## Sodium/potassium-transporting ATPase subunit alpha (atp1a1), Cavia porcellus

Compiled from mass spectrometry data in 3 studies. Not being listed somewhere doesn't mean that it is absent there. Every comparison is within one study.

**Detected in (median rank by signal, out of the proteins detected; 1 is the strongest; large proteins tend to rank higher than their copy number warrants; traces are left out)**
retina — #20 of 6600 (1 study)
cochlea — #20 of 1300 (1 study)
choroid — #71 of 6700 (1 study)
sclera — #85 of 6100 (1 study)

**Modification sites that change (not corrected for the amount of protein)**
S40 phosphorylation (NP_001166519.1): aortic constriction plus isoproterenol heart failure vs sham control, in left ventricle free wall of guinea pig hearts: 1.3x higher (n=4)